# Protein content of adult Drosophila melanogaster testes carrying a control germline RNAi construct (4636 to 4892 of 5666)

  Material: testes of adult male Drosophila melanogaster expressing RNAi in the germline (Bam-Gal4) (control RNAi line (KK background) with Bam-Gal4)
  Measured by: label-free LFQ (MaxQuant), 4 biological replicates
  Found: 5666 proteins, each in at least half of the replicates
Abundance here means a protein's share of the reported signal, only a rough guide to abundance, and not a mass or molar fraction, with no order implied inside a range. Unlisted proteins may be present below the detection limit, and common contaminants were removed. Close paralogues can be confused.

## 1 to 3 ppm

| Symbol | Protein id | Protein |
| --- | --- | --- |
| Aatf | Q9VM95 | Protein Aatf |
| abd-A | P29555 | Homeobox protein abdominal-A |
| Abhd18 | Q8IQI5 | Uncharacterized protein, isoform B |
| abitram | Q9VFR1 | Protein Abitram |
| abs | Q9V3C0 | ATP-dependent RNA helicase abstrakt |
| Acbp7 | Q9VQI6 | LD25952p |
| ACSL1 | E2QCY2 | Long-chain-fatty-acid--CoA ligase |
| Act79B | P02574 | Actin, larval muscle |
| Afti | Q9VFK5 | Aftiphilin, isoform B |
| akirin | Q9VS59 | Akirin |
| Alg1 | Q9VEE9 | ALG1, chitobiosyldiphosphodolichol beta-mannosyltransferase |
| Alms1b | M9PJ28 | Alstrom syndrome 1b, isoform B |
| alpha-Est10 | Q9I7L5 | Carboxylic ester hydrolase |
| alpha-Est6 | Q9VIB6 | carboxylesterase |
| Amacr | Q9VIK0 | Alpha-methylacyl-CoA racemase, isoform A |
| anon-EST:Posey170 | E1JIB4 | Uncharacterized protein, isoform E |
| anon-WO0118547.268 | Q9W0B2 | LD19311p |
| AP-1sigma | Q9VCF4 | AP complex subunit sigma |
| AP-2sigma | Q9VDC3 | AP complex subunit sigma |
| aPKC | A1Z9X0 | Atypical protein kinase C |
| aqrs | Q9VAT7 | Aquarius |
| Art8 | Q8SX32 | type I protein arginine methyltransferase |
| aust | Q9VLD7 | Australin, isoform A |
| B9d2 | M9MRD5 | B9 domain-containing protein 2 |
| Bap55 | Q7K012 | Brahma associated protein 55kD |
| BcDNA:GH05731 | Q9W308 | GH05731p |
| BcDNA:RE31307 | Q9VWD7 | GEO07632p1 |
| BcDNA:RE60135 | Q9VRT7 | U6 snRNA-associated Sm-like protein LSm5 |
| brun | Q9VIL0 | Protein brunelleschi |
| btsz | Q59DW9 | Bitesize, isoform D |
| CAH1 | Q9V396 | Carbonic anhydrase |
| car | Q9Y1I2 | Vacuolar protein sorting-associated protein 33A |
| Cbp53E | P41044 | Calbindin-32 |
| Cdc27 | Q9VS37 | Cell division cycle protein 27 homolog |
| Cdk7 | Q24216 | Cyclin-dependent kinase 7 |
| CG13380 | Q9VVR0 | Uncharacterized protein CG13380 |
| CG15869 | Q9VPE1 | Uncharacterized protein, isoform C |
| CG17195-PA | Q9VBM5 | Palmitoyltransferase |
| CG18490 | Q9VTH2 | FI22313p1 |
| CG2691 | Q9VYA7 | RRP12-like protein |
| cg2736 | Q9W0X1 | GH15894p |
| cg3225 | Q9VR29 | RNA helicase |
| CG32281 | Q8IRE4 | tRNA (guanine(37)-N(1))-methyltransferase |
| CG32795 | Q9U1M2 | Transmembrane protein 120 homolog |
| CG33295 | Q9VME1 | FI01864p |
| CG34012-RA | Q6ILD8 | HDC09558 |
| CG3434 | Q9VSZ6 | Queuine tRNA-ribosyltransferase accessory subunit 2 |
| CG5564 | Q8MZ65 | AT29272p |
| CG6724 | Q9VKQ3 | Ribosome biogenesis protein WDR12 homolog |
| cg7879 | Q9W0D6 | FI22004p1 |
| CG8054 | Q961H2 | GH23453p |
| CG8475 | Q9VLS1 | Probable phosphorylase b kinase regulatory subunit beta |
| CHKov2 | Q9VBS0 | CHK domain ov2 |
| ck | Q9V3Z6 | Myosin-VIIa |
| Cks30A | Q24152 | Cyclin-dependent kinases regulatory subunit |
| cola | A1Z7D9 | AT13385p |
| cold | Q9VPR7 | UPAR/Ly6 domain-containing protein cold |
| comr | Q9W2C1 | Cookie monster |
| Cp190 | Q24478 | Centrosome-associated zinc finger protein Cp190 |
| crm | O76912 |  |
| cry | O77059 | Cryptochrome-1 |
| Ctps | Q9VUL1 | CTP synthase |
| Cyp12a4 | Q9VE00 | Probable cytochrome P450 12a4, mitochondrial |
| Cyp12e1 | Q9VGZ0 | Probable cytochrome P450 12e1, mitochondrial |
| Cyp4d2 | Q27589 | Cytochrome P450 4d2 |
| D2hgdh | Q7K511 | D-2-hydroxyglutarate dehydrogenase, mitochondrial |
| dbe | Q9VPU8 | KRR1 small subunit processome component homolog |
| Dmel\CG10365 | Q9VCI9 | glutathione-specific gamma-glutamylcyclotransferase |
| Dmel\CG10969 | Q9VU11 | Uncharacterized protein |
| Dmel\CG11034 | Q9VMM2 | Venom dipeptidyl peptidase 4 |
| Dmel\CG11655 | Q9VXV4 | RH04535p |
| Dmel\CG11839 | Q9VBY5 | ZNF380 coiled-coil domain-containing protein |
| Dmel\CG12224 | Q9VGF2 | NADP-dependent oxidoreductase domain-containing protein |
| Dmel\CG12576 | Q9VR57 | RE18169p |
| Dmel\CG12773 | M9PDG9 | Solute carrier family 12 member 8 |
| Dmel\CG12948 | Q9VH82 | FI02086p |
| Dmel\CG13168 | A1Z8V5 | Dynein regulatory complex protein 10 |
| Dmel\CG13315 | Q9VSU3 | GEO09635p1 |
| Dmel\CG13829 | Q9VCQ2 | Uncharacterized protein |
| Dmel\CG13898 | Q9W0M9 | GEO12020p1 |
| Dmel\CG14036 | Q9VMU7 | FI16614p1 |
| Dmel\CG14561 | Q9VNW2 | UT01525p |
| Dmel\CG14635 | Q9W5C9 | GEO10371p1 |
| Dmel\CG14736 | Q8INJ2 | Uncharacterized protein, isoform D |
| Dmel\CG14787 | Q9W591 | EG:BACN32G11.4 protein |
| Dmel\CG14883 | Q9VEU9 | FI21838p1 |
| Dmel\CG15025 | Q9VDW5 | AT22101p |
| Dmel\CG15461 | Q9VRA5 | GEO12078p1 |
| Dmel\CG15471 | Q9W4G8 | GEO10749p1 |
| Dmel\CG15530 | Q9VA96 | Uncharacterized protein, isoform A |
| Dmel\CG15631 | Q9VR24 | Uncharacterized protein, isoform A |
| Dmel\CG15635 | Q9VR13 | Basic proline-rich protein-like |
| Dmel\CG16953 | Q9VDK9 | GH12359p |
| Dmel\CG17168 | Q9W5Q1 | RE68879p |
| Dmel\CG17944 | Q9VI98 | IP08048p |
| Dmel\CG1824 | Q9VYL5 | Mitochondrial potassium channel ATP-binding subunit |
| Dmel\CG18368 | A1Z9G8 | Uncharacterized protein |
| Dmel\CG18788 | Q9I7N1 | Major facilitator superfamily (MFS) profile domain-containing protein |
| Dmel\CG2201 | Q9V9R4 | LD20874p |
| Dmel\CG2336 | Q9VI33 | AT02555p |
| Dmel\CG2698 | B7Z0V2 | Uncharacterized protein, isoform I |
| Dmel\CG2972 | Q9W2Y4 | RNA-binding protein NOB1 |
| Dmel\CG31659 | Q1ECA7 | IP07407p |
| Dmel\CG31805 | M9NDR0 | Uncharacterized protein, isoform C |
| Dmel\CG31910 | Q8T421 | AT21561p |
| Dmel\CG32109 | Q9VU04 | RE60105p |
| Dmel\CG32117 | Q8IQJ2 | FI08063p |
| Dmel\CG32163 | Q8IQP3 | Protein NATD1 |
| Dmel\CG32756 | Q95RH3 | LD29716p |
| Dmel\CG34292 | Q6IJ53 | HDC15864 |
| Dmel\CG34435 | Q9W4B1 | MIP10861p |
| Dmel\CG3544 | Q9VPT2 | Xylulose kinase |
| Dmel\CG3679 | Q9XZ22 | Uncharacterized protein, isoform A |
| Dmel\CG42446 | Q8INB5 | Uncharacterized protein |
| Dmel\CG42497 | E1JGR3 | GEO02620p1 |
| Dmel\CG43638 | M9PFD1 | Uncharacterized protein |
| Dmel\CG4957 | Q9VL11 | Transcriptional regulatory protein |
| Dmel\CG5001 | M9NCP5 | Uncharacterized protein, isoform C |
| Dmel\CG5561 | Q9VQ02 | AT11641p |
| Dmel\CG6055 | Q9VM07 | RE43931p |
| Dmel\CG6656 | Q9VD68 | GH19849p |
| Dmel\CG7488 | Q9VG07 | GTPase Era, mitochondrial |
| Dmel\CG8034 | Q9VWJ1 | Uncharacterized protein, isoform A |
| Dmel\CG8117 | Q9VXS6 | IP08861p |
| Dmel\CG8607 | Q9VS44 | Uncharacterized protein |
| Dmel\CG8852 | Q9VQS3 | FI03228p |
| Dmel\CG9356 | Q9VHE3 | GH05665p |
| Dmel\CG9512 | Q9VY05 | GH11762p |
| Dm_3R:88623 | Q0KI39 | FI16806p1 |
| DNaseII | Q9VED8 | Deoxyribonuclease II |
| dome | Q9VWE0 | Cytokine receptor |
| Dpm3 | Q2PDR0 | Dolichol-phosphate mannosyltransferase subunit 3 |
| Drice | O01382 | Caspase drICE |
| drn | A0A0B4KGY1 | Doctor no, isoform H |
| drpr | Q9W0A0 | Protein draper |
| Dys | Q9VDW6 | Dystrophin, isoforms A/C/F/G/H |
| Eaf | Q7JRJ1 | Ell-associated factor Eaf |
| EB-SUN | A1ZBF1 | FI16628p1 |
| ed | M9PCI6 | Echinoid, isoform C |
| Edc3 | Q9VVI2 | Enhancer of mRNA-decapping protein 3 |
| EloA | Q9VCP0 | Transcription elongation factor B polypeptide 3 |
| emei | Q9VTF5 | Emei |
| Fen1 | Q7K7A9 | Flap endonuclease 1 |
| fiz | Q9VY04 | Fezzik, isoform A |
| Flad1 | Q8IR76 | FAD synthase |
| GatB | Q9VCD0 | Glutamyl-tRNA(Gln) amidotransferase subunit B, mitochondrial |
| GatC | Q86BL4 | Glutamyl-tRNA(Gln) amidotransferase subunit C, mitochondrial |
| GCC88 | Q9VGR1 | GRIP and coiled-coil domain containing 88 kDa |
| Glug | Q9VHI9 | Uncharacterized protein, isoform A |
| gpp | Q8INR6 | Histone-lysine N-methyltransferase, H3 lysine-79 specific |
| GstE13 | Q7JVI6 | Glutathione S transferase E13, isoform A |
| Hacd1 | Q9VKD2 | Very-long-chain (3R)-3-hydroxyacyl-CoA dehydratase |
| Hat1 | Q0KIB3 | Histone acetyltransferase type B catalytic subunit |
| Heatr5 | Q32KD3 | HEAT repeat-containing protein 5A |
| Hexo1 | Q8IRB6 | beta-N-acetylhexosaminidase |
| hrm | Q7JWI7 | Hermes, isoform A |
| htt | Q9V3N4 | Huntingtin, isoform A |
| hzg | M9PFN0 | Phosphatase Herzog |
| IKKepsilon | Q9V3Y8 | FI05319p |
| Inx6 | Q9VR82 | Innexin inx6 |
| Ip259 | O76994 | Ribosome biogenesis protein NSA2 homolog |
| kappaB-Ras | Q9V4L4 | NF-kappa-B inhibitor-interacting Ras-like protein |
| karr | E2QDA1 | FI15228p1 |
| l(3)87Df | Q9VG00 | Cytochrome c oxidase assembly protein COX20, mitochondrial |
| lace | Q9V3F2 | serine C-palmitoyltransferase |
| lilli | Q9VQI9 | AF4/FMR2 family member lilli |
| Lipt2 | Q9VN27 | Putative lipoyltransferase 2, mitochondrial |
| lola | P42283 | Longitudinals lacking protein, isoform G |
| LPCAT | Q0KHU5 | Lysophosphatidylcholine acyltransferase |
| mal | Q9VRA2 | Molybdenum cofactor sulfurase |
| Mat1 | Q7KPG8 | CDK-activating kinase assembly factor MAT1 |
| Mcm10 | Q9VIE6 | Protein MCM10 homolog |
| mdcds_8484 | Q9VMK9 | LD19823p |
| MED1 | Q9VP05 | Mediator of RNA polymerase II transcription subunit 1 |
| MED14 | Q9W0P8 | Mediator of RNA polymerase II transcription subunit 14 |
| MED6 | Q8MSX2 | Mediator of RNA polymerase II transcription subunit 6 |
| Mfap1 | Q9W062 | Microfibrillar-associated protein 1 |
| Mink | Q9VC08 | LD43724p |
| Mnr | Q9VRF7 | GH09530p |
| moody | Q9W534 | G-protein coupled receptor moody |
| Mst36Fb | E1JHL3 | FI16531p1 |
| Mtmr6 | Q7KK51 | phosphatidylinositol-3,5-bisphosphate 3-phosphatase |
| MTPAP | O46102 | Poly(A) RNA polymerase, mitochondrial |
| Mtr3 | Q9VW53 | FI01414p |
| mtsh | Q9VLP4 | Protein mitoshell |
| Naa30B | Q8IRH2 | N(Alpha)-acetyltransferase 30 B |
| Nep4 | Q8T062 | Neprilysin-4 |
| NEST:bs21b09 | Q8T969 | AT21341p |
| NEST:bs25d10 | Q8IND4 | Uncharacterized protein |
| NEST:bs29d02 | Q8IN66 | FI21920p1 |
| Nmd3 | O46050 | 60S ribosomal export protein NMD3 |
| Npc2b | Q9VFN7 | GEO07678p1 |
| Ns3 | Q9W590 | Large subunit GTPase 1 homolog |
| nst | Q9VTZ4 | Phosphoacetylglucosamine mutase |
| Nt5c | Q7K3S2 | GH13262p |
| Nxt1 | Q9V3H8 | NTF2-related export protein |
| Obp50b | A1Z9Q3 | IP02236p |
| ohgt | Q9VH36 | Protein cereblon |
| Orct2 | Q95R48 | Organic cation transporter-like protein |
| Pdk | P91622 | [Pyruvate dehydrogenase (acetyl-transferring)] kinase, mitochondrial |
| Pdpr | Q9W4K8 | FI22513p1 |
| Pex6 | Q9V5R2 | Peroxisomal ATPase PEX6 |
| Phf7 | Q9W5W9 | LD43541p |
| PhKgamma | X2JEJ4 | phosphorylase kinase |
| Pino | Q9VPW8 | Protein pinocchio |
| Pmi | Q8IQ56 | Transmembrane protein 11 homolog, mitochondrial |
| Polr2E | Q7JZF5 | DNA-directed RNA polymerases I, II, and III subunit RPABC1 |
| Prip | A1Z8L8 | Prip, isoform A |
| Prosalpha3T | Q9VA12 | Proteasome subunit alpha type-4-like |
| Prp31 | Q9VUM1 | U4/U6 small nuclear ribonucleoprotein Prp31 |
| Q9VZ56 | Q9VZ56 | Purple acid phosphatase |
| qkr58E-1 | Q9W255 | GH05812p |
| RagC-D | Q7K519 | GH16429p |
| Rcd4 | Q9VLM6 | Protein PPP1R35 homolog |
| RNaseZ | Q8MKW7 | Ribonuclease Z, mitochondrial |
| Rnf146 | B7Z078 | E3 ubiquitin-protein ligase |
| robl22E | Q9VQA6 | Dynein light chain roadblock |
| Rtf1 | Q9W261 | RNA polymerase-associated protein Rtf1 |
| S6kII | Q9VR61 | non-specific serine/threonine protein kinase |
| sals | Q58CJ5 | GH01093p |
| salsa | Q9VGG9 | RNA helicase aquarius |
| Sclp | H0RNK3 | FI16115p1 |
| Sf3b5 | Q9VHI4 | Splicing factor 3B subunit 5 |
| Sf3b6 | Q9VRV7 | Splicing factor 3B subunit 6 |
| shop | Q9VWP4 | Sulfite oxidase, mitochondrial |
| Sirt4 | Q8IRR5 | NAD-dependent protein deacylase Sirt4 |
| SLIRP2 | Q9VHP3 | GEO11133p1 |
| Smr | Q9VYK0 | Smrter, isoform D |
| snRNP-U1-C | Q9VE17 | U1 small nuclear ribonucleoprotein C |
| soti | Q9VFK3 | Male-specific protein scotti |
| ssh | Q6NN85 | Protein phosphatase Slingshot |
| Ssl1 | Q9VNP8 | General transcription factor IIH subunit |
| ssp7 | Q8IR95 | GEO09608p1 |
| stac | Q9VBY8 | Protein unc-13 homolog 4B |
| sud1 | Q9I7H9 | Prolyl 3-hydroxylase sudestada1 |
| Taf7 | Q9VHY5 | Transcription initiation factor TFIID subunit 7 |
| tai | Q9VLD9 | Taiman, isoform C |
| Tmem186 | Q059A4 | Transmembrane protein 186 |
| Tmem43 | Q9VSB9 | Transmembrane protein 43 homolog |
| tobi | Q9VBR6 | RE74917p |
| Trmt112 | Q9VP65 | Multifunctional methyltransferase subunit TRM112-like protein |
| Ubc2 | P52485 | Ubiquitin-conjugating enzyme E2-24 kDa |
| Ucp4A | Q9VX14 | RH64870p |
| Ugt49B1 | Q9W2J4 | UDP-glucuronosyltransferase |
| unk | Q86B79 | RING finger protein unkempt |
| vap | Q8IR23 | GH13542p |
| Vps36 | Q9VU87 | Vacuolar protein-sorting-associated protein 36 |
| Vps8 | Q9VRX2 | Vacuolar protein sorting-associated protein 8 homolog |
| Wdr82 | Q9VLN1 | WD repeat-containing protein 82 |
| wds | Q9V3J8 | Protein will die slowly |
| wfs1 | Q8IMZ9 | Wolframin |
| wrm2 | M9PHM9 | Wurmchen 2, isoform A |
| X11L | M9PF12 | X11L, isoform E |
| Zfrp8 | Q9W1A3 | Zinc finger protein RP-8, isoform A |
| Zip102B | Q9V4C6 | Zinc/iron regulated transporter-related protein 102B, isoform E |
| ZnT86D | Q9VGS1 | LD23375p |
| zpg | Q9VRX6 | Innexin inx4 |